Plastidal glycolate/glycerate translocator 1, chloroplastic (PLGG1) in Arabidopsis thaliana

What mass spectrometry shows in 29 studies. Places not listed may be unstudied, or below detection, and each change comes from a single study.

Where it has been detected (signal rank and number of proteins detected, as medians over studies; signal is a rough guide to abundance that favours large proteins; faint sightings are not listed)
- shoot  #1300 of 5200 (4 studies, 550 to 3000)
- seedling (Arabidopsis thaliana with Actinacidiphila bryophytorum)  #950 of 2400 (1 study)
- rosette  #1300 of 3800 (3 studies, 900 to 2200)
- whole plant  #1500 of 4600 (3 studies, 1100 to 5000)
- leaf  #1300 of 2900 (6 studies, 870 to 2400)
- seedling  #1700 of 4500 (10 studies, middle half 1200 to 2400)
- seedling (Arabidopsis thaliana with Actinacidiphila cocklensis)  #1200 of 2400 (1 study)

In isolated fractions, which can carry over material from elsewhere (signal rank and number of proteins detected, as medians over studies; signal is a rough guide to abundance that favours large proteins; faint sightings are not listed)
- leaf, membranes  #220 of 1500 (1 study)
- shoot, thylakoids  #340 of 2600 (1 study)

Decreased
- pNHP1 line vs wild type [leaves of 28-day-old Arabidopsis thaliana plants]: 2-fold (n=3)
- pNHP2 line vs wild type [leaves of 28-day-old Arabidopsis thaliana plants]: 1.5-fold (n=3)
- gun1-101 clpc1 double mutant (20 days) vs wild type (11 days) [seedlings of Arabidopsis thaliana Col-0]: 6.5-fold (n=3)
- 150 mM NaCl for 2 days vs untreated, in Col-0 [seedlings of Arabidopsis thaliana Col-0]: 2.2-fold (n=3)
- lincomycin vs untreated, in gun1-102 mutant [6-day-old Arabidopsis thaliana gun1-102 mutant seedlings]: quantified only in gun1 control (n=3)
- var1-1 mutant vs wild type, under cold stress at 12 °C [whole Arabidopsis thaliana plants]: 6.1-fold (n=3)
- carbon starvation vs control with carbon, in atg7 knockout [Arabidopsis thaliana plants]: 1.9-fold (n=4)
- nitrogen starvation vs control with nitrogen, in atg7 knockout [Arabidopsis thaliana plants]: 4.3-fold (n=4)
- nitrogen starvation vs control with nitrogen, in atg8 nine-gene mutant [Arabidopsis thaliana plants]: 1.9-fold (n=4)

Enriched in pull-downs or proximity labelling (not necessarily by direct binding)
- SWP73B-YFP pull-down vs YFP-only control [anti-GFP pull-downs from three-week-old Arabidopsis thaliana plants]: quantified only in SWP73B bait (n=6)